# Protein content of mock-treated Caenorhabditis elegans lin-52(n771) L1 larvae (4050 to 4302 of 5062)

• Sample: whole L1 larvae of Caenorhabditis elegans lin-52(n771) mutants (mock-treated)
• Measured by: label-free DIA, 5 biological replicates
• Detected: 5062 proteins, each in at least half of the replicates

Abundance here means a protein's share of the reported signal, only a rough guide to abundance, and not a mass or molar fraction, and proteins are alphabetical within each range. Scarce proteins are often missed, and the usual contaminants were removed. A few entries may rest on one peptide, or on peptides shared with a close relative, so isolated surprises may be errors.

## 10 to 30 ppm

| Gene | Name |
| --- | --- |
| ags-3 | Activator of G protein Signalling |
| B0393.3 | F-box domain-containing protein |
| B0454.9 | LIn-8 Domain containing |
| B0491.6 | DNA helicase |
| C05G5.3 | Matrix-remodeling-associated protein 7 |
| C09E9.1 | Uncharacterized protein C09E9.1 |
| C25F9.5 | SNF2 N-terminal domain-containing protein |
| C42C1.12 | PAP2_C domain-containing protein |
| C53A5.9 | Kelch repeat protein |
| C53B7.3 | Prion-like-(Q/N-rich)-domain-bearing protein |
| CELE_D1007.4 | AD domain-containing protein |
| CELE_D2085.7 | Integrase |
| CELE_DH11.2 | F-box domain-containing protein |
| CELE_F09F7.6 | Ferritin |
| CELE_F11C7.2 | ShKT domain-containing protein |
| CELE_F23D12.3 | SCP domain-containing protein |
| CELE_F23H11.7 | Uncharacterized protein |
| CELE_F25E5.1 | BTB domain-containing protein |
| CELE_F37B12.3 | ditrans,polycis-polyprenyl diphosphate synthase [(2E,6E)-farnesyldiphosphate specific] |
| CELE_F39B2.8 | G-protein coupled receptors family 3 profile domain-containing protein |
| CELE_F52B11.5 | FTH domain-containing protein |
| CELE_F54D10.5 | Uncharacterized protein |
| CELE_F58H1.8 | Uncharacterized protein |
| CELE_F59B8.1 | Uncharacterized protein |
| CELE_K01D12.9 | Secreted protein |
| CELE_K12B6.9 | Activin_recp domain-containing protein |
| CELE_T07F10.3 | RRM domain-containing protein |
| CELE_T10B10.4 | Glycine N-acyltransferase-like protein |
| CELE_T27A3.7 | Phorbol-ester/DAG-type domain-containing protein |
| CELE_W04E12.7 | Nucleoside-diphosphate kinase |
| CELE_Y38C1AA.12 | INTaKe |
| CELE_Y51F10.11 | Uncharacterized protein |
| CELE_Y64G10A.7 | Multiple epidermal growth factor-like domains protein 6 |
| CELE_Y65B4A.2 | Peptidase C1A papain C-terminal domain-containing protein |
| CELE_ZK1248.19 | Beta-catenin-interacting ICAT domain-containing protein |
| clec-52 | C-type LECtin |
| cpd-2 | CarboxyPeptidase D family |
| cpn-2 | Transgelin |
| cyp-34a9 | CYtochrome P450 family |
| dhhc-3 | Palmitoyltransferase |
| fbxa-31 | F-box A protein |
| hum-7 | Heavy chain, Unconventional Myosin |
| ipla-3 | Intracelllar PhosphoLipase A family |
| irg-1 | Protein irg-1 |
| mdt-26 | TFIIS N-terminal domain-containing protein |
| nhr-46 | Nuclear Hormone Receptor family |
| nlp-20 | Neuropeptide-Like Protein |
| pad-2 | GDP-fucose protein O-fucosyltransferase 2 |
| romo-1 | (Reactive Oxygen species MOdulator) homolog |
| sfrp-1 | Secreted Frizzled-Related Protein |
| spv-1 | Spermathecal Physiology Variant |
| tag-68 | Dwarfin sma |
| tsp-11 | Tetraspanin |
| vhp-1 | Tyrosine-protein phosphatase vhp-1 |
| ztf-3 | Zinc finger putative Transcription Factor family |

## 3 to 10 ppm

| Gene | Description |
| --- | --- |
| acl-8 | ACyLtransferase-like |
| acs-2 | Fatty Acid CoA Synthetase family |
| add-1 | Adducin-related protein 1 |
| apt-9 | AdaPTin or adaptin-related protein |
| arrd-19 | ARRestin Domain protein |
| arrd-7 | ARRestin Domain protein |
| athp-2 | AT Hook plus PHD finger transcription factor |
| C06A12.3 | GSKIP domain-containing protein |
| C06B3.6 | DUF3444 domain-containing protein |
| C06G3.6 | ZZ-type domain-containing protein |
| C07H6.2 | E3 ubiquitin-protein ligase PPP1R11 |
| C09D4.4 | DUF676 domain-containing protein |
| C10C5.3 | Aminoacylase |
| C15B12.8 | sarcosine oxidasee (formaldehyde-forming) |
| C17H11.2 | CNDH2_C domain-containing protein |
| C18B12.4 | RING-type domain-containing protein |
| C18D11.1 | Uncharacterized protein |
| C18H7.11 | CUB_2 domain-containing protein |
| C23F12.4 | LisH domain-containing protein |
| C23H4.3 | Carboxylesterase type B domain-containing protein |
| C25H3.17 | PET117 cytochrome c oxidase chaperone |
| C26E6.12 | OBG-type G domain-containing protein |
| C27D8.4 | NAD-dependent epimerase/dehydratase domain-containing protein |
| C34D10.2 | C3H1-type domain-containing protein |
| C35D10.12 | Methyltransferase type 11 domain-containing protein |
| C35E7.11 | Glutamic acid-rich protein-like |
| C36E6.2 | Next to BRCA1 central domain-containing protein |
| C38C3.4 | non-specific serine/threonine protein kinase |
| C46C11.3 | Integral membrane protein |
| C48E7.6 | Chondroitin sulfate proteoglycan 4 |
| C49A9.3 | Uncharacterized protein |
| C50F4.12 | Transcription termination factor 3, mitochondrial |
| C53A5.13 | Fibronectin type-III domain-containing protein |
| C53D6.6 | HAT C-terminal dimerisation domain-containing protein |
| C54E10.6 | Protein MNN4-like |
| cdh-10 | CaDHerin family |
| CELE_DY3.8 | SWEET sugar transporter |
| CELE_E01G4.6 | CPG4 domain-containing protein |
| CELE_EGAP2.1 | DDE_Tnp_ISL3 domain-containing protein |
| CELE_F01F1.11 | PAP-associated domain-containing protein |
| CELE_F17C8.3 | F-box domain-containing protein |
| CELE_F17H10.1 | GPI inositol-deacylase |
| CELE_F21D5.6 | Ribonuclease H2 subunit B wHTH domain-containing protein |
| CELE_F26E4.7 | FAS1 domain-containing protein |
| CELE_F26G1.1 | VPS35 endosomal protein sorting factor-like |
| CELE_F26H9.2 | Phosphatase and actin regulator 2 |
| CELE_F28D9.4 | Transmembrane protein 242 |
| CELE_F28H7.2 | DeHydrogenases, Short chain |
| CELE_F33G12.2 | WD repeat domain-containing protein 83 |
| CELE_F36H9.4 | TIL domain-containing protein |
| CELE_F41B4.3 | Proteobacterial sortase system OmpA family protein |
| CELE_F41H10.3 | RNA-directed RNA polymerase |
| CELE_F43G9.12 | GCF C-terminal domain-containing protein |
| CELE_F48A9.1 | Uncharacterized protein |
| CELE_F48D6.4 | 28S ribosomal protein S36, mitochondrial |
| CELE_F49C12.14 | DUF19 domain-containing protein |
| CELE_F53H2.3 | WW domain-containing protein |
| CELE_F53H8.3 | Major facilitator superfamily (MFS) profile domain-containing protein |
| CELE_F54D10.3 | MADF domain-containing protein |
| CELE_F58E6.13 | EGF-like domain-containing protein |
| CELE_K04G2.9 | MARVEL domain-containing protein |
| CELE_K07H8.2 | SLC41A/MgtE integral membrane domain-containing protein |
| CELE_K08F4.1 | AAA+ ATPase domain-containing protein |
| CELE_K09H9.5 | T20D4.11-like domain-containing protein |
| CELE_M01E5.2 | Mitochondrial ribosome-associated GTPase 2 |
| CELE_M163.8 | ShKT domain-containing protein |
| CELE_R02D1.2 | Phenazine biosynthesis-like domain-containing protein |
| CELE_R90.1 | Protein kinase domain-containing protein |
| CELE_T02C5.1 | TNFR-Cys domain-containing protein |
| CELE_T03D3.5 | CUE domain-containing protein |
| CELE_T04A8.8 | Rad60/SUMO-like domain-containing protein |
| CELE_T05E12.6 | CUB-like domain-containing protein |
| CELE_T07D4.5 | P53 and DNA damage-regulated protein 1 |
| CELE_T07F12.2 | PA domain-containing protein |
| CELE_T13H5.1 | Protein-tyrosine-phosphatase |
| CELE_T15B7.1 | Fibrinogen C-terminal domain-containing protein |
| CELE_T20F10.2 | Si:ch211-1a19.3 |
| CELE_T22C1.1 | UBR-type domain-containing protein |
| CELE_T23B5.3 | C3H1-type domain-containing protein |
| CELE_W02D7.5 | aralkylamine N-acetyltransferase |
| CELE_W10D9.3 | MKRN2 opposite strand protein-like C-terminal domain-containing protein |
| CELE_Y106G6D.8 | Activin_recp domain-containing protein |
| CELE_Y106G6G.2 | SEC7 domain-containing protein |
| CELE_Y22D7AL.9 | Tetratricopeptide repeat protein 7B |
| CELE_Y32H12A.7 | ABC1 atypical kinase-like domain-containing protein |
| CELE_Y38F1A.2 | E3 ubiquitin-protein ligase RNF170 |
| CELE_Y40B10A.9 | Phospholipase B1, membrane-associated |
| CELE_Y41C4A.8 | DUF3105 domain-containing protein |
| CELE_Y42G9A.2 | Secreted protein |
| CELE_Y42H9AR.4 | ELM2 domain-containing protein |
| CELE_Y43C5B.3 | SLC (SoLute Carrier) homolog |
| CELE_Y46G5A.35 | Alpha-ketoglutarate-dependent dioxygenase AlkB-like domain-containing protein |
| CELE_Y48G8AL.7 | Origin recognition complex subunit 6 |
| CELE_Y49A3A.3 | tRNA:m(4)X modification enzyme TRM13 |
| CELE_Y50D7A.8 | PDZ domain-containing protein |
| CELE_Y51F10.3 | EGF-like domain-containing protein |
| CELE_Y54G2A.41 | BMERB domain-containing protein |
| CELE_Y67H2A.2 | Kelch domain-containing protein 10 |
| CELE_Y69A2AR.31 | GDNF/GAS1 domain-containing protein |
| CELE_Y69H2.15 | BTB domain-containing protein |
| CELE_Y9C9A.8 | F-box domain-containing protein |
| CELE_ZK1058.5 | tRNA N(3)-methylcytidine methyltransferase |
| CELE_ZK1193.2 | Uncharacterized protein |
| CELE_ZK185.1 | C2H2-type domain-containing protein |
| CELE_ZK185.5 | Cation efflux protein cytoplasmic domain-containing protein |
| CELE_ZK896.5 | CUB-like domain-containing protein |
| chpf-2 | Calcineurin-like EF-Hand Protein Family member |
| clec-186 | C-type LECtin |
| clec-209 | C-type LECtin |
| clec-3 | C-type LECtin |
| clec-53 | C-type LECtin |
| clh-6 | Chloride channel protein |
| cox-16 | Cytochrome c oxidase assembly protein COX16 homolog, mitochondrial |
| daf-2 | Insulin-like receptor |
| dhhc-10 | Palmitoyltransferase |
| dhhc-14 | Palmitoyltransferase |
| dhhc-4 | Zinc finger DHHC domain-containing protein 4 |
| dre-1 | F-box protein dre-1 |
| edg-1 | Protein edg-1 |
| eff-1 | EFF-1B |
| efl-2 | Transcription factor efl-2 |
| egl-20 | Wnt homolog |
| eol-1 | Enhanced Olfactory Learning |
| ercc-1 | ERCC (DNA excision repair protein) homolog |
| exp-2 | BTB domain-containing protein |
| fbxa-3 | F-box A protein |
| fbxa-38 | F-box A protein |
| flp-28 | FMRF-Like Peptide |
| frm-2 | FERM domain (Protein4.1-ezrin-radixin-moesin) family |
| gcc-1 | Grip (GRIP) and Coiled-Coil domain containing protein related |
| gei-6 | GEX Interacting protein |
| glb-11 | GLoBin related |
| gst-29 | Glutathione S-Transferase |
| hbl-1 | Hunchback-like protein |
| hcp-2 | HoloCentric chromosome binding Protein |
| hda-6 | Histone deacetylase 6 |
| hosl-1 | Hormone-sensitive lipase |
| hot-5 | Homolog of Odr-2 (Two) |
| inx-1 | Innexin |
| ire-1 | Serine/threonine-protein kinase/endoribonuclease ire-1 |
| lid-1 | Abhydrolase domain-containing protein lid-1 |
| lmp-2 | LAMP (Lysosome-associated membrane protein) homolog |
| lst-6 | Lateral Signaling Target |
| lsy-13 | ING family member lsy-13 |
| magu-1 | MAGUK family |
| marc-6 | MARCH (Membrane-Associated Ring finger (C3HC4)) homolog |
| mct-2 | MonoCarboxylate Transporter family |
| mel-26 | Protein maternal effect lethal 26 |
| metl-5 | rRNA N(6)-adenosine-methyltransferase metl-5 |
| miz-1 | MIZ-type zinc finger putative transcription factor |
| mrp-8 | Multidrug resistance-associated protein 1 |
| mtm-6 | Phosphatidylinositol-3,5-bisphosphate 3-phosphatase MTMR6 |
| mut-2 | MUTator |
| nfi-1 | Nuclear factor I family protein |
| nhr-12 | Nuclear hormone receptor family member nhr-12 |
| nhr-32 | Nuclear Hormone Receptor family |
| nhr-84 | Nuclear Hormone Receptor family |
| oac-46 | O-ACyltransferase homolog |
| ooc-3 | Chloride channel CLIC-like protein 1 |
| orc-3 | ORC (Origin Recognition Complex) subunit |
| otub-4 | OTUBain deubiquitylating protease homolog |
| oxi-1 | OXidative stress Induced |
| paqr-2 | Progestin and AdipoQ Receptor family |
| perm-5 | PERMeable eggshell |
| pitp-1 | PhosphatidylInositol Transfer Protein family |
| plc-1 | 1-phosphatidylinositol 4,5-bisphosphate phosphodiesterase epsilon-1 |
| pnk-4 | PaNtothenate Kinase |
| ppk-3 | PIP Kinase |
| pqn-42 | Prion-like-(Q/N-rich)-domain-bearing protein |
| pqn-68 | D-tyrosyl-tRNA(Tyr) deacylase |
| ptc-1 | Protein patched homolog 1 |
| pxd-1 | PleXin Domain containing |
| rbr-2 | Lysine-specific demethylase rbr-2 |
| rfip-1 | Rab-11 Family Interacting-Protein |
| rict-1 | RICTOR_N domain-containing protein |
| sago-2 | Piwi-like protein |
| san-1 | BUB1 N-terminal domain-containing protein |
| scav-2 | SCAVenger receptor (CD36 family) related |
| sdc-1 | Zinc finger protein sdc-1 |
| skr-5 | SKp1 Related (Ubiquitin ligase complex component) |
| slc-25a26 | SLC (SoLute Carrier) homolog |
| spe-15 | Myosin motor domain-containing protein |
| ssu-2 | Suppressor of Stomatin mutant Uncoordination |
| suds-3 | DUF2040 domain-containing protein |
| sur-7 | SUppressor of activated let-60 Ras |
| syg-1 | Synaptogenesis protein syg-1 |
| syx-18 | t-SNARE coiled-coil homology domain-containing protein |
| taf-13 | TAF (TBP-associated transcription factor) family |
| taf-6.1 | TAF (TBP-associated transcription factor) family |
| tag-261 | Sjogren's Syndrome Nuclear Autoantigen |
| tba-6 | Tubulin alpha chain |
| tbc-2 | TBC (Tre-2/Bub2/Cdc16) domain family |
| tbc-8 | Rab GTPase-activating protein tbc-8 |
| tig-2 | TransformIng Growth factor beta family |
| ugt-17 | UDP-GlucuronosylTransferase |
| vap-1 | Venom allergen-like protein |
| xpa-1 | XPA (Xeroderma pigmentosum comp grp A) related |
| xpf-1 | (Xeroderma Pigmentosum group F) DNA repair gene homolog |